Title: Homo sapiens C4B, Complement C4-B (entries 1 to 184 of 368)

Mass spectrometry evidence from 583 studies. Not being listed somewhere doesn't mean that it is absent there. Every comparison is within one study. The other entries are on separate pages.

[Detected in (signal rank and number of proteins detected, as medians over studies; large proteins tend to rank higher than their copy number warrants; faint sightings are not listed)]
- pleura  #22 of 5500 (1 study)
- mitral valve  #18 of 3000 (1 study)
- exhaled breath condensate (Homo sapiens with Mycobacterium tuberculosis)  #6 of 240 (1 study)
- exhaled breath condensate  #8 of 270 (1 study)
- cerebrospinal fluid (Homo sapiens with Streptococcus pneumoniae)  #9 of 160 (1 study)
- nasal mucosa  #50 of 4000 (1 study)
- cord blood plasma  #12 of 150 (1 study)
- sonicate fluid  #47 of 1900 (2 studies, 21 to 73)
- mammary gland  #34 of 950 (1 study)
- retinal pigment epithelium  #100 of 7100 (1 study)
- aqueous humor  #32 of 700 (6 studies, 17 to 95)
- thyroid  #56 of 1900 (3 studies, 35 to 280)
- cerebrospinal fluid  #35 of 650 (31 studies, middle half 12 to 92)
- kidney tubulointerstitium  #110 of 6800 (1 study)
- ovarian carcinoma  #100 of 4400 (1 study)
- pancreatic neuroendocrine neoplasm  #130 of 7000 (1 study)
- glomerulus  #61 of 1400 (3 studies, 51 to 100)
- NCI-H929 cells  #150 of 8500 (1 study)
- blood plasma (Homo sapiens with Severe acute respiratory syndrome coronavirus 2)  #32 of 290 (1 study)
- ECRF24 cells  #110 of 3300 (1 study)
- metastatic pancreatic ductal adenocarcinoma tumor  #160 of 7000 (1 study)
- bronchoalveolar lavage fluid  #91 of 1800 (5 studies, 26 to 250)
- thyroid gland  #140 of 4000 (3 studies, 42 to 150)
- pancreatic tumor  #160 of 5100 (4 studies, 140 to 1200)
- pancreatic tumor stroma  #100 of 1900 (1 study)
- ovary  #110 of 2300 (1 study)
- peritoneum  #43 of 320 (1 study)
- tonsil  #120 of 2200 (1 study)
- drain fluid  #100 of 1500 (1 study)
- follicular fluid  #65 of 590 (2 studies, 43 to 87)
- platelet-rich fibrin  #36 of 180 (1 study)
- bronchoalveolar lavage fluid (Homo sapiens with Severe acute respiratory syndrome coronavirus 2)  #73 of 720 (1 study)
- ovarian tumor  #230 of 7300 (3 studies, 210 to 1000)
- amniotic fluid  #110 of 1700 (2 studies, 70 to 160)
- coronary artery  #82 of 880 (1 study)
- outer annulus fibrosus  #110 of 1500 (1 study)
- mural thrombus  #120 of 1700 (1 study)
- colon mucosa  #170 of 3600 (2 studies, 140 to 200)
- seroma fluid  #41 of 210 (1 study)
- fibroblastic foci  #150 of 2700 (1 study)
- lung tumor  #190 of 4100 (4 studies, 56 to 3600)
- aortic valve  #180 of 3800 (1 study)
- upper respiratory tract swabs (Homo sapiens with Severe acute respiratory syndrome coronavirus 2)  #110 of 1200 (1 study)
- carotid atherosclerotic plaque  #180 of 3000 (2 studies, 34 to 330)
- exocrine pancreas parenchyma  #250 of 5900 (1 study)
- NP/inner annulus fibrosus  #110 of 990 (1 study)
- nucleus pulposus  #99 of 830 (1 study)
- glioblastoma tumor  #190 of 3100 (1 study)
- blood serum  #67 of 310 (36 studies, middle half 30 to 84)
- inner annulus fibrosus  #120 of 970 (1 study)
- blood plasma  #68 of 320 (75 studies, middle half 30 to 90)
- prostate  #160 of 1600 (4 studies, 75 to 210)
- colorectal tumor  #250 of 4000 (5 studies, 130 to 1800)
- oral squamous cell carcinoma  #270 of 4600 (1 study)
- bile  #180 of 2000 (2 studies, 170 to 190)
- adrenal gland  #320 of 6300 (3 studies, 310 to 3600)
- lymph node  #190 of 2000 (1 study)
- tumor  #340 of 6200 (1 study)
- sputum  #160 of 1400 (4 studies, 24 to 1700)
- saliva  #130 of 750 (6 studies, 86 to 370)
- anus  #250 of 2600 (1 study)
- appendix  #220 of 2000 (1 study)
- breast tumor  #300 of 3700 (8 studies, middle half 190 to 440)
- vagina (microbial community with Homo sapiens)  #120 of 520 (1 study)
- diffuse intrinsic pontine glioma cells  #300 of 3300 (1 study)
- tear fluid  #290 of 3000 (5 studies, 43 to 1200)
- skin  #310 of 2900 (13 studies, middle half 99 to 790)
- honeycomb cyst airway  #350 of 3500 (1 study)
- seminal vesicle  #260 of 1800 (1 study)
- vitreous humor  #150 of 600 (4 studies, 41 to 340)
- subcutaneous adipose tissue  #340 of 3100 (4 studies, 130 to 1000)
- hepatocytes  #380 of 3800 (6 studies, 260 to 2200)
- femoral artery  #390 of 3600 (1 study)
- muscle-tendon tissue  #360 of 3000 (1 study)
- urine  #190 of 880 (12 studies, middle half 140 to 350)
- epithelium overlying fibroblastic foci  #340 of 2500 (1 study)
- synovial fluid  #120 of 310 (3 studies, 50 to 120)
- prefrontal cortex  #280 of 1600 (1 study)
- Burkitt lymphoma tumor  #490 of 4900 (1 study)
- right ventricle myocardium  #360 of 2600 (1 study)
- pancreatic tumor epithelium  #400 of 3200 (1 study)
- lung  #430 of 3400 (9 studies, middle half 230 to 710)
- iPSC-derived retinal pigment epithelium  #640 of 7600 (1 study)
- breast milk  #160 of 460 (1 study)
- wound fluid  #210 of 750 (1 study)
- liver spheroids  #470 of 3700 (2 studies, 260 to 680)
- myocardium  #610 of 6000 (1 study)
- BT-20 cells  #710 of 8100 (1 study)
- vertebral bone marrow  #220 of 760 (1 study)
- gingiva  #310 of 1400 (1 study)
- kidney tubules  #580 of 5000 (1 study)
- high-grade glioma  #600 of 4600 (1 study)
- meningioma  #420 of 2100 (1 study)
- meninges  #490 of 2800 (2 studies, 74 to 900)
- right atrial appendage  #590 of 3900 (1 study)
- dermal interstitial fluid  #350 of 1300 (1 study)
- C3A cells  #570 of 3400 (1 study)
- stem cell-derived cardiomyocyte aggregates  #620 of 4000 (1 study)
- thrombus  #430 of 1800 (2 studies, 90 to 760)
- carotid artery  #480 of 2200 (1 study)
- melanoma tumor  #540 of 2700 (1 study)
- kidney perfusate  #190 of 310 (1 study)
- lens capsule  #280 of 680 (2 studies, 75 to 490)
- hepatocyte spheroids  #630 of 3200 (3 studies, 380 to 720)
- left ventricle myocardium  #590 of 2700 (2 studies, 290 to 890)
- kidney  #670 of 3400 (6 studies, 170 to 2800)
- bile duct  #620 of 2800 (2 studies, 280 to 960)
- nasal secretions  #440 of 1400 (1 study)
- stratum corneum  #730 of 3500 (1 study)
- medulla oblongata  #670 of 2900 (1 study)
- olfactory mucosa  #720 of 3300 (1 study)
- placenta  #580 of 2100 (2 studies, 340 to 810)
- patient-derived tumoroids  #1000 of 6600 (1 study)
- red blood cells  #300 of 550 (1 study)
- alveoli  #490 of 1400 (1 study)
- medulloblastoma  #1100 of 7700 (2 studies, 380 to 1900)
- visceral adipose tissue  #570 of 1900 (2 studies, 140 to 1000)
- gingival crevicular fluid  #400 of 880 (1 study)
- esophagus  #710 of 2800 (4 studies, 300 to 1700)
- gingival crevicular fluid (Homo sapiens with microbial community)  #680 of 2500 (1 study)
- parietal cortex  #840 of 3700 (1 study)
- skeletal muscle  #790 of 3200 (5 studies, 460 to 1100)
- temporal lobe  #880 of 3800 (1 study)
- exocrine pancreas  #1200 of 6700 (1 study)
- urinary bladder  #990 of 4600 (1 study)
- blood platelets  #750 of 2600 (2 studies, 460 to 1000)
- naive T cells  #1100 of 5400 (1 study)
- VL-17A cells  #1200 of 6100 (1 study)
- head and neck squamous cell carcinoma tumor  #1500 of 9200 (1 study)
- infrarenal aorta  #770 of 2300 (1 study)
- endometrium  #1000 of 4000 (1 study)
- blood  #760 of 2200 (2 studies, 150 to 1400)
- melanoma  #1300 of 6100 (2 studies, 550 to 2100)
- intestine  #830 of 2400 (2 studies, 610 to 1000)
- paraganglioma  #1000 of 3500 (1 study)
- platelets  #760 of 1800 (2 studies, 350 to 1200)
- cardiac microtissues  #950 of 2800 (1 study)
- placental villi  #1000 of 3200 (1 study)
- HepaRG cells  #890 of 2300 (2 studies, 790 to 990)
- small airway  #950 of 2600 (1 study)
- heart  #1100 of 3200 (2 studies, 410 to 1700)
- colon  #1200 of 4400 (5 studies, 360 to 2600)
- interventricular septum  #1400 of 5400 (1 study)
- heart left ventricle  #1200 of 4000 (4 studies, 480 to 3800)
- cerebral cortex  #1600 of 6200 (2 studies, 1100 to 2100)
- dorsolateral prefrontal cortex  #1100 of 2800 (1 study)
- liver  #1500 of 4700 (20 studies, middle half 320 to 2300)
- medulloblastoma tumor  #1900 of 8300 (1 study)
- glomeruli  #1300 of 3800 (2 studies, 520 to 2100)
- placental villi (Homo sapiens with Zika virus)  #1200 of 3200 (1 study)
- type 2 skeletal muscle fibers  #950 of 1900 (1 study)
- lymph node perfusate  #850 of 1500 (1 study)
- type 1 skeletal muscle fibers  #970 of 1900 (1 study)
- skull  #1500 of 4200 (2 studies, 720 to 2200)
- tumor interstitial fluid  #1100 of 2200 (1 study)
- semen  #830 of 1300 (2 studies, 530 to 1100)
- esophageal epithelium  #1200 of 2500 (1 study)
- adrenal medulla  #1200 of 2400 (1 study)
- breast  #1200 of 2300 (4 studies, 36 to 1600)
- peripheral blood leukemia cells  #1900 of 5600 (1 study)
- left atrial appendage  #1200 of 2200 (1 study)
- anterior lens capsule  #1900 of 5500 (1 study)
- pancreas  #1700 of 4500 (2 studies, 520 to 2900)
- pancreatic islets  #2200 of 6900 (1 study)
- brainstem  #1700 of 4000 (1 study)
- chorionic villi  #1000 of 1500 (1 study)
- occipital artery  #1700 of 4200 (1 study)
- frontal cortex  #2000 of 5300 (2 studies, 1100 to 3000)
- synovial fibroblasts  #1300 of 2200 (1 study)
- monocytes  #1600 of 3000 (1 study)
- left ventricle  #2100 of 5000 (5 studies, 430 to 3000)
- ascending colon  #1400 of 2300 (1 study)
- brain  #2200 of 5100 (3 studies, 1300 to 3000)
- craniopharyngioma  #1800 of 3600 (1 study)
- pancreatic stroma  #1400 of 2000 (1 study)
- skeletal muscle fibers  #1500 of 2400 (1 study)
- glioblastoma  #1500 of 2300 (3 studies, 190 to 3900)
- colon submucosa/wall  #1700 of 3000 (1 study)
- HFFF-TERT fibroblasts (Homo sapiens with human cytomegalovirus)  #2400 of 5800 (1 study)
- mesenchymal stem cells  #2800 of 7500 (1 study)
- rectal cancer  #2100 of 4000 (1 study)
- OECM-1 cells  #2700 of 6700 (1 study)
- cartilage chondrocytes  #1900 of 3100 (1 study)
- left atrium  #2500 of 5300 (1 study)